Title: Mark4 (non-specific serine/threonine protein kinase), Rattus norvegicus

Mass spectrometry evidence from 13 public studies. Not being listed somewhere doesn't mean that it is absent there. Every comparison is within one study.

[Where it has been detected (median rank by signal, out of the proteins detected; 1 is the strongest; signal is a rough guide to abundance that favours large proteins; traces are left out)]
- INS-1E cells  #2600 of 10000 (1 study)
- frontal cortex  #2300 of 6700 (1 study)
- brain  #2400 of 6100 (2 studies, 1500 to 3300)
- hippocampus  #2800 of 6800 (4 studies, 2000 to 3300)
- spinal cord  #3200 of 7100 (1 study)
- medial prefrontal cortex  #2900 of 4500 (1 study)
- neurointermediate lobe of pituitary  #5000 of 7300 (2 studies, 4700 to 5200)

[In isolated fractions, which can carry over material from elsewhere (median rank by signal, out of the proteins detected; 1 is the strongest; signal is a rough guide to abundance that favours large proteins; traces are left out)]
- INS-1E cells, nucleus  #870 of 9300 (1 study)
- INS-1E cells, membranes  #2300 of 9300 (1 study)

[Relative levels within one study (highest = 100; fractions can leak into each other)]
- fractions of INS-1E cells: nucleus 100, membranes 18, whole 15, cytoplasm 12

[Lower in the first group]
- thapsigargin 200 nM (16 h) vs untreated [rat INS-1E insulinoma cells]: 1.6× (n=2)
- thapsigargin 200 nM (24 h) vs untreated [rat INS-1E insulinoma cells]: 1.7× (n=2)

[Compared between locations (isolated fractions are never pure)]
- cytoplasm vs total lysate [Rattus norvegicus INS-1E cells]: 1.7× lower (n=3)
- nucleus vs total lysate [Rattus norvegicus INS-1E cells]: 6.2× higher (n=3)